Title: GABARAPL2 GABA type A receptor associated protein like 2 in Macaca fascicularis

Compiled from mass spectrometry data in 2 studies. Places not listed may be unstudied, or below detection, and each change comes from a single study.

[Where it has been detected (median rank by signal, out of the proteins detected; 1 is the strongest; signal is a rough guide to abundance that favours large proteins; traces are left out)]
- spinal cord: #620 of 5200 (1 study)
- cerebral cortex: #790 of 5300 (1 study)

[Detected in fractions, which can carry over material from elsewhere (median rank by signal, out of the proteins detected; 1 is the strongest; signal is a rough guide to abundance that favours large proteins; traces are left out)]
- cerebral cortex, synaptosomes: #610 of 7900 (1 study)